**Protein content of blood neutrophils from healthy human donors (1 to 269 of 3232)**

Polymorphonuclear neutrophils were purified from EDTA blood of healthy donors and lysed whole for label-free proteomics. Before lysis the cells were treated with a serine protease inhibitor to limit breakdown by their own granule proteases. Neutrophils store preformed antimicrobial proteins in several granule types and carry large amounts of the cytosolic calprotectin complex.

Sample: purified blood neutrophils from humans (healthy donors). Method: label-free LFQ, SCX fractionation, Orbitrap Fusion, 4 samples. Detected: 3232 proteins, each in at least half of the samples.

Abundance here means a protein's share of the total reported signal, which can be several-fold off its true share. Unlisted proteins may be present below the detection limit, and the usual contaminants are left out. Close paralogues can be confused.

1. ACTG1 – Actin, cytoplasmic 2 [P63261] — 10%
2. S100A9 – Protein S100-A9 [P06702] — 5%
3. LTF – Lactotransferrin [P02788] — 4.7%
4. H4C1 – Histone H4 [P62805] — 4.4%
5. H2BC21/H2BC11/H2BC3/… – Histone H2B type 2-E [Q16778] — 3.7%
6. S100A8 – Protein S100-A8 [P05109] — 3.2%
7. DEFA3 – Neutrophil defensin 3 [P59666] — 3.2%
8. MPO – Myeloperoxidase [P05164] — 3.1%
9. VIM – Vimentin [P08670] — 1.9%
10. MYH9 – Myosin-9 [P35579] — 1.8%
11. H2AC20/H2AC18 – Histone H2A type 2-C [Q16777] — 1.7%
12. CTSG – Cathepsin G [P08311] — 1.5%
13. H3C15 – Histone H3.2 [Q71DI3] — 1.4%
14. LYZ – Lysozyme C [P61626] — 1.2%
15. ANXA1 – Annexin A1 [P04083] — 1.1%
16. LCP1 – Plastin-2 [P13796] — 1%
17. GAPDH – Glyceraldehyde-3-phosphate dehydrogenase [P04406] — 1%
18. H1-2 – Histone H1.2 [P16403] — 1%
19. ELANE – Neutrophil elastase [P08246] — 0.93%
20. PFN1 – Profilin-1 [P07737] — 0.91%
21. MNDA – Myeloid cell nuclear differentiation antigen [P41218] — 0.86%
22. TKT – Transketolase [P29401] — 0.85%
23. PKM – Pyruvate kinase PKM [P14618] — 0.82%
24. SERPINB1 – Leukocyte elastase inhibitor [P30740] — 0.79%
25. ENO1 – Alpha-enolase [P06733] — 0.75%
26. GSN – Gelsolin [P06396] — 0.71%
27. LCN2 – Neutrophil gelatinase-associated lipocalin [P80188] — 0.69%
28. MMP9 – Matrix metalloproteinase-9 [P14780] — 0.68%
29. ANXA3 – Annexin A3 [P12429] — 0.66%
30. H1-5 – Histone H1.5 [P16401] — 0.63%
31. ARHGDIB – Rho GDP-dissociation inhibitor 2 [P52566] — 0.62%
32. S100A12 – Protein S100-A12 [P80511] — 0.56%
33. CFL1 – Cofilin-1 [P23528] — 0.55%
34. CORO1A – Coronin-1A [P31146] — 0.54%
35. CAMP – Cathelicidin antimicrobial peptide [P49913] — 0.5%
36. MSN – Moesin [P26038] — 0.48%
37. FLNA – Filamin-A [P21333] — 0.47%
38. GPI – Glucose-6-phosphate isomerase [P06744] — 0.43%
39. HSPA1B/HSPA1A – Heat shock 70 kDa protein 1B [P0DMV9] — 0.43%
40. BPI – Bactericidal permeability-increasing protein [P17213] — 0.42%
41. CAP1 – Adenylyl cyclase-associated protein 1 [Q01518] — 0.42%
42. H2BC4/H2BC12L/H2BC12/… – Histone H2B type 1-C/E/F/G/I [P62807] — 0.4%
43. ACTN4 – Alpha-actinin-4 [O43707] — 0.38%
44. PGK1 – Phosphoglycerate kinase 1 [P00558] — 0.38%
45. PGD – 6-phosphogluconate dehydrogenase, decarboxylating [P52209] — 0.37%
46. PRTN3 – Myeloblastin [P24158] — 0.34%
47. PYGL – Glycogen phosphorylase, liver form [P06737] — 0.34%
48. BASP1 – Brain acid soluble protein 1 [P80723] — 0.33%
49. ACTN1 – Alpha-actinin-1 [P12814] — 0.33%
50. LTA4H – Leukotriene A-4 hydrolase [P09960] — 0.32%
51. S100A6 – Protein S100-A6 [P06703] — 0.31%
52. LDHA – L-lactate dehydrogenase A chain [P00338] — 0.31%
53. TALDO1 – Transaldolase [P37837] — 0.3%
54. ANXA6 – Annexin A6 [P08133] — 0.29%
55. ALDOA – Fructose-bisphosphate aldolase A [P04075] — 0.29%
56. ITGAM – Integrin alpha-M [P11215] — 0.29%
57. S100A11 – Protein S100-A11 [P31949] — 0.28%
58. TLN1 – Talin-1 [Q9Y490] — 0.28%
59. ITGB2 – Integrin beta-2 [P05107] — 0.27%
60. S100P – Protein S100-P [P25815] — 0.27%
61. CAT – Catalase [P04040] — 0.26%
62. P4HB – Protein disulfide-isomerase [P07237] — 0.25%
63. HSPA8 – Heat shock cognate 71 kDa protein [P11142] — 0.25%
64. LSP1 – Lymphocyte-specific protein 1 [P33241] — 0.25%
65. G6PD – Glucose-6-phosphate 1-dehydrogenase [P11413] — 0.25%
66. YWHAZ – 14-3-3 protein zeta/delta [P63104] — 0.25%
67. GCA – Grancalcin [P28676] — 0.24%
68. CALM3/CALM2/CALM1 – Calmodulin-3 [P0DP25] — 0.22%
69. AZU1 – Azurocidin [P20160] — 0.21%
70. ALB – Albumin [P02768] — 0.21%
71. IQGAP1 – Ras GTPase-activating-like protein IQGAP1 [P46940] — 0.21%
72. ACTBL2 – Beta-actin-like protein 2 [Q562R1] — 0.21%
73. LMNB1 – Lamin-B1 [P20700] — 0.2%
74. MYL6 – Myosin light polypeptide 6 [P60660] — 0.19%
75. STOM – Stomatin [P27105] — 0.19%
76. TUBA1B – Tubulin alpha-1B chain [P68363] — 0.18%
77. TPI1 – Triosephosphate isomerase [P60174] — 0.18%
78. VCL – Vinculin [P18206] — 0.17%
79. GNAI2 – Guanine nucleotide-binding protein G(i) subunit alpha-2 [P04899] — 0.17%
80. YWHAE – 14-3-3 protein epsilon [P62258] — 0.16%
81. YWHAB – 14-3-3 protein beta/alpha [P31946] — 0.16%
82. HP/HPR – Haptoglobin [P00738] — 0.16%
83. CSE1L – Exportin-2 [P55060] — 0.15%
84. PADI4 – Protein-arginine deiminase type-4 [Q9UM07] — 0.15%
85. PGAM1 – Phosphoglycerate mutase 1 [P18669] — 0.15%
86. RNASE3 – Eosinophil cationic protein [P12724] — 0.15%
87. CANX – Calnexin [P27824] — 0.15%
88. MMP8 – Neutrophil collagenase [P22894] — 0.15%
89. TUBB4B – Tubulin beta-4B chain [P68371] — 0.14%
90. TPM3 – Tropomyosin alpha-3 chain [P06753] — 0.14%
91. ARPC2 – Actin-related protein 2/3 complex subunit 2 [O15144] — 0.14%
92. HSP90AB1 – Heat shock protein HSP 90-beta [P08238] — 0.14%
93. ACTR3 – Actin-related protein 3 [P61158] — 0.14%
94. GSTP1 – Glutathione S-transferase P [P09211] — 0.13%
95. MYL12B/MYL12A/MYL9 – Myosin regulatory light chain 12B [O14950] — 0.13%
96. PPIA – Peptidyl-prolyl cis-trans isomerase A [P62937] — 0.13%
97. RAC2 – Ras-related C3 botulinum toxin substrate 2 [P15153] — 0.13%
98. APMAP – Adipocyte plasma membrane-associated protein [Q9HDC9] — 0.13%
99. HK3 – Hexokinase-3 [P52790] — 0.12%
100. CAPG – Macrophage-capping protein [P40121] — 0.12%
101. NAMPT – Nicotinamide phosphoribosyltransferase [P43490] — 0.12%
102. HMGB2 – High mobility group protein B2 [P26583] — 0.12%
103. CALR – Calreticulin [P27797] — 0.11%
104. CAPZB – F-actin-capping protein subunit beta [P47756] — 0.11%
105. HSP90B1 – Endoplasmin [P14625] — 0.11%
106. CLIC1 – Chloride intracellular channel protein 1 [O00299] — 0.11%
107. PDIA3 – Protein disulfide-isomerase A3 [P30101] — 0.11%
108. S100A4 – Protein S100-A4 [P26447] — 0.11%
109. H1-0 – Histone H1.0 [P07305] — 0.11%
110. ARPC1B – Actin-related protein 2/3 complex subunit 1B [O15143] — 0.11%
111. SPTAN1 – Spectrin alpha chain, non-erythrocytic 1 [Q13813] — 0.11%
112. NCF1/NCF1B – Neutrophil cytosol factor 1 [P14598] — 0.1%
113. EFHD2 – EF-hand domain-containing protein D2 [Q96C19] — 0.1%
114. COTL1 – Coactosin-like protein [Q14019] — 0.1%
115. OLFM4 – Olfactomedin-4 [Q6UX06] — 0.1%
116. H2AZ2/H2AZ1 – Histone H2A.V [Q71UI9] — 0.096%
117. GMFG – Glia maturation factor gamma [O60234] — 0.095%
118. HNRNPA2B1 – Heterogeneous nuclear ribonucleoproteins A2/B1 [P22626] — 0.094%
119. PTPRC – Receptor-type tyrosine-protein phosphatase C [P08575] — 0.093%
120. ACTR2 – Actin-related protein 2 [P61160] — 0.093%
121. UBA52/RPS27A/UBB/… – Ubiquitin-ribosomal protein eL40 fusion protein [P62987] — 0.093%
122. HSP90AA1 – Heat shock protein HSP 90-alpha [P07900] — 0.091%
123. FERMT3 – Fermitin family homolog 3 [Q86UX7] — 0.091%
124. CYBB – NADPH oxidase 2 [P04839] — 0.091%
125. SPTBN1 – Spectrin beta chain, non-erythrocytic 1 [Q01082] — 0.091%
126. VASP – Vasodilator-stimulated phosphoprotein [P50552] — 0.091%
127. LASP1 – LIM and SH3 domain protein 1 [Q14847] — 0.089%
128. HCLS1 – Hematopoietic lineage cell-specific protein [P14317] — 0.088%
129. PTPN6 – Tyrosine-protein phosphatase non-receptor type 6 [P29350] — 0.088%
130. WDR1 – WD repeat-containing protein 1 [O75083] — 0.088%
131. RAP1B/RAP1BL – Ras-related protein Rap-1b [P61224] — 0.086%
132. NCF2 – Neutrophil cytosol factor 2 [P19878] — 0.085%
133. CLTC – Clathrin heavy chain 1 [Q00610] — 0.084%
134. HSPA5 – Endoplasmic reticulum chaperone BiP [P11021] — 0.084%
135. MACROH2A1 – Core histone macro-H2A.1 [O75367] — 0.083%
136. ARF1/ARF3 – ADP-ribosylation factor 1 [P84077] — 0.082%
137. ARPC3 – Actin-related protein 2/3 complex subunit 3 [O15145] — 0.082%
138. EEF1A1P5/EEF1A1/EEF1A2 – Putative elongation factor 1-alpha-like 3 [Q5VTE0] — 0.082%
139. VAT1 – Synaptic vesicle membrane protein VAT-1 homolog [Q99536] — 0.081%
140. EHD1 – EH domain-containing protein 1 [Q9H4M9] — 0.08%
141. GDI2 – Rab GDP dissociation inhibitor beta [P50395] — 0.08%
142. APOBR – Apolipoprotein B receptor [Q0VD83] — 0.079%
143. FCN1 – Ficolin-1 [O00602] — 0.078%
144. NCF4 – Neutrophil cytosol factor 4 [Q15080] — 0.077%
145. PRDX5 – Peroxiredoxin-5, mitochondrial [P30044] — 0.077%
146. DYSF – Dysferlin [O75923] — 0.075%
147. HNRNPK – Heterogeneous nuclear ribonucleoprotein K [P61978] — 0.075%
148. MYO1F – Unconventional myosin-If [O00160] — 0.074%
149. HNRNPM – Heterogeneous nuclear ribonucleoprotein M [P52272] — 0.074%
150. ARPC4 – Actin-related protein 2/3 complex subunit 4 [P59998] — 0.073%
151. RAB27A – Ras-related protein Rab-27A [P51159] — 0.073%
152. ANXA11 – Annexin A11 [P50995] — 0.07%
153. LDHB – L-lactate dehydrogenase B chain [P07195] — 0.07%
154. LBR – Delta(14)-sterol reductase LBR [Q14739] — 0.07%
155. ALOX5AP – Arachidonate 5-lipoxygenase-activating protein [P20292] — 0.069%
156. PREP – Prolyl endopeptidase [P48147] — 0.067%
157. CAPZA1 – F-actin-capping protein subunit alpha-1 [P52907] — 0.066%
158. RHOG – Rho-related GTP-binding protein RhoG [P84095] — 0.066%
159. TXN – Thioredoxin [P10599] — 0.064%
160. CNN2 – Calponin-2 [Q99439] — 0.064%
161. HNRNPU – Heterogeneous nuclear ribonucleoprotein U [Q00839] — 0.064%
162. SERPINA1 – Alpha-1-antitrypsin [P01009] — 0.064%
163. UBA1 – Ubiquitin-like modifier-activating enzyme 1 [P22314] — 0.063%
164. ANXA5 – Annexin A5 [P08758] — 0.063%
165. VCP – Transitional endoplasmic reticulum ATPase [P55072] — 0.062%
166. GNB2 – Guanine nucleotide-binding protein G(I)/G(S)/G(T) subunit beta-2 [P62879] — 0.062%
167. PGM1 – Phosphoglucomutase-1 [P36871] — 0.062%
168. FMNL1 – Formin-like protein 1 [O95466] — 0.061%
169. RAB11B – Ras-related protein Rab-11B [Q15907] — 0.06%
170. SRP72 – Signal recognition particle subunit SRP72 [O76094] — 0.06%
171. UGP2 – UTP--glucose-1-phosphate uridylyltransferase [Q16851] — 0.059%
172. H1-4 – Histone H1.4 [P10412] — 0.059%
173. RAB7A – Ras-related protein Rab-7a [P51149] — 0.058%
174. ARHGDIA – Rho GDP-dissociation inhibitor 1 [P52565] — 0.058%
175. PNP – Purine nucleoside phosphorylase [P00491] — 0.058%
176. SYNE1 – Nesprin-1 [Q8NF91] — 0.057%
177. GSTO1 – Glutathione S-transferase omega-1 [P78417] — 0.057%
178. HP1BP3 – Heterochromatin protein 1-binding protein 3 [Q5SSJ5] — 0.057%
179. MVP – Major vault protein [Q14764] — 0.057%
180. ANXA4 – Annexin A4 [P09525] — 0.057%
181. HMGB1 – High mobility group protein B1 [P09429] — 0.057%
182. PLIN3 – Perilipin-3 [O60664] — 0.057%
183. HSPA6 – Heat shock 70 kDa protein 6 [P17066] — 0.056%, found in 3 of 4
184. YWHAH – 14-3-3 protein eta [Q04917] — 0.056%
185. H1-10 – Histone H1.10 [Q92522] — 0.056%
186. PRDX6 – Peroxiredoxin-6 [P30041] — 0.056%
187. FLOT2 – Flotillin-2 [Q14254] — 0.055%
188. CDC42 – Cell division control protein 42 homolog [P60953] — 0.054%
189. RHOA – Transforming protein RhoA [P61586] — 0.053%
190. PPIB – Peptidyl-prolyl cis-trans isomerase B [P23284] — 0.051%
191. DYNC1H1 – Cytoplasmic dynein 1 heavy chain 1 [Q14204] — 0.051%
192. ATP5F1A – ATP synthase F(1) complex subunit alpha, mitochondrial [P25705] — 0.051%
193. GNG5 – Guanine nucleotide-binding protein G(I)/G(S)/G(O) subunit gamma-5 [P63218] — 0.05%
194. ARG1 – Arginase-1 [P05089] — 0.05%
195. PLBD1 – Phospholipase B-like 1 [Q6P4A8] — 0.05%
196. RAB1A – Ras-related protein Rab-1A [P62820] — 0.049%
197. IFI16 – Gamma-interferon-inducible protein 16 [Q16666] — 0.049%
198. ARPC5 – Actin-related protein 2/3 complex subunit 5 [O15511] — 0.048%
199. ATP5F1B – ATP synthase F(1) complex subunit beta, mitochondrial [P06576] — 0.048%
200. EEF2 – Elongation factor 2 [P13639] — 0.048%
201. CYRIB – CYFIP-related Rac1 interactor B [Q9NUQ9] — 0.047%
202. HDGF – Hepatoma-derived growth factor [P51858] — 0.047%
203. RAB10 – Ras-related protein Rab-10 [P61026] — 0.046%
204. PLEC – Plectin [Q15149] — 0.046%
205. SERPINB10 – Serpin B10 [P48595] — 0.046%
206. CD63 – CD63 antigen [P08962] — 0.046%
207. FLOT1 – Flotillin-1 [O75955] — 0.045%
208. CPNE3 – Copine-3 [O75131] — 0.045%
209. CHIT1 – Chitotriosidase-1 [Q13231] — 0.045%
210. CUL5 – Cullin-5 [Q93034] — 0.045%
211. RAB3D – Ras-related protein Rab-3D [O95716] — 0.044%
212. PARK7 – Parkinson disease protein 7 [Q99497] — 0.042%
213. TUBB – Tubulin beta chain [P07437] — 0.042%
214. PRKDC – DNA-dependent protein kinase catalytic subunit [P78527] — 0.042%
215. FGR – Tyrosine-protein kinase Fgr [P09769] — 0.042%
216. HSPD1 – 60 kDa heat shock protein, mitochondrial [P10809] — 0.042%
217. GYG1 – Glycogenin-1 [P46976] — 0.042%
218. CAPN1 – Calpain-1 catalytic subunit [P07384] — 0.041%
219. OSTF1 – Osteoclast-stimulating factor 1 [Q92882] — 0.041%
220. ARHGAP1 – Rho GTPase-activating protein 1 [Q07960] — 0.04%
221. LRRFIP1 – Leucine-rich repeat flightless-interacting protein 1 [Q32MZ4] — 0.039%
222. PDCD6IP – Programmed cell death 6-interacting protein [Q8WUM4] — 0.038%
223. ZYX – Zyxin [Q15942] — 0.038%
224. ATP2A3 – Sarcoplasmic/endoplasmic reticulum calcium ATPase 3 [Q93084] — 0.038%
225. CHI3L1 – Chitinase-3-like protein 1 [P36222] — 0.037%
226. CLC – Galectin-10 [Q05315] — 0.037%
227. DBNL – Drebrin-like protein [Q9UJU6] — 0.037%
228. DOCK2 – Dedicator of cytokinesis protein 2 [Q92608] — 0.036%
229. RAB5C – Ras-related protein Rab-5C [P51148] — 0.036%
230. KPNB1 – Importin subunit beta-1 [Q14974] — 0.036%
231. ALOX5 – Polyunsaturated fatty acid 5-lipoxygenase [P09917] — 0.035%
232. PGM2 – Phosphopentomutase [Q96G03] — 0.035%
233. RAB6A – Ras-related protein Rab-6A [P20340] — 0.035%
234. NHERF1 – Na(+)/H(+) exchange regulatory cofactor NHE-RF1 [O14745] — 0.035%
235. MDH1 – Malate dehydrogenase, cytoplasmic [P40925] — 0.035%
236. ADSS2 – Adenylosuccinate synthetase isozyme 2 [P30520] — 0.034%
237. TOR1AIP1 – Torsin-1A-interacting protein 1 [Q5JTV8] — 0.033%
238. PCBP1 – Poly(rC)-binding protein 1 [Q15365] — 0.033%
239. FKBP1A – Peptidyl-prolyl cis-trans isomerase FKBP1A [P62942] — 0.033%
240. NCL – Nucleolin [P19338] — 0.033%
241. TAGLN2 – Transgelin-2 [P37802] — 0.033%
242. PRKCSH – Glucosidase 2 subunit beta [P14314] — 0.032%
243. ACSL1 – Long-chain-fatty-acid--CoA ligase 1 [P33121] — 0.032%
244. RAN – GTP-binding nuclear protein Ran [P62826] — 0.032%
245. ANPEP – Aminopeptidase N [P15144] — 0.032%
246. PPP2R1A – Serine/threonine-protein phosphatase 2A 65 kDa regulatory subunit A alpha isoform [P30153] — 0.032%
247. MGAM – Maltase-glucoamylase [O43451] — 0.031%
248. RICTOR – Rapamycin-insensitive companion of mTOR [Q6R327] — 0.031%, found in 3 of 4
249. FCER1G – High affinity immunoglobulin epsilon receptor subunit gamma [P30273] — 0.031%
250. IQGAP2 – Ras GTPase-activating-like protein IQGAP2 [Q13576] — 0.03%
251. PSME1 – Proteasome activator complex subunit 1 [Q06323] — 0.03%
252. ERP29 – Endoplasmic reticulum resident protein 29 [P30040] — 0.03%
253. RPN1 – Dolichyl-diphosphooligosaccharide--protein glycosyltransferase subunit 1 [P04843] — 0.029%
254. ANP32A – Acidic leucine-rich nuclear phosphoprotein 32 family member A [P39687] — 0.029%
255. AMPD3 – AMP deaminase 3 [Q01432] — 0.029%
256. FASN – Fatty acid synthase [P49327] — 0.029%
257. STXBP2 – Syntaxin-binding protein 2 [Q15833] — 0.029%
258. GLIPR2 – Golgi-associated plant pathogenesis-related protein 1 [Q9H4G4] — 0.028%
259. BIN2 – Bridging integrator 2 [Q9UBW5] — 0.028%
260. NAGK – N-acetyl-D-glucosamine kinase [Q9UJ70] — 0.028%
261. HNRNPC – Heterogeneous nuclear ribonucleoproteins C1/C2 [P07910] — 0.028%
262. XRCC6 – X-ray repair cross-complementing protein 6 [P12956] — 0.028%
263. LPCAT2 – Lysophosphatidylcholine acyltransferase 2 [Q7L5N7] — 0.028%
264. NPM1 – Nucleophosmin [P06748] — 0.028%
265. AHCY – Adenosylhomocysteinase [P23526] — 0.027%
266. RNH1 – Ribonuclease inhibitor [P13489] — 0.027%
267. PYCARD – Apoptosis-associated speck-like protein containing a CARD [Q9ULZ3] — 0.027%
268. CYFIP2 – Cytoplasmic FMR1-interacting protein 2 [Q96F07] — 0.027%
269. ICAM3 – Intercellular adhesion molecule 3 [P32942] — 0.027%

Calprotectin subunits S100-A8 and S100-A9 rank near the top, alongside azurophilic granule enzymes (myeloperoxidase, cathepsin G, neutrophil elastase, myeloblastin) and specific-granule proteins such as lactotransferrin, lipocalin-2 and cathelicidin. Core histones are also prominent, which fits the large lobed nucleus and condensed chromatin of these cells.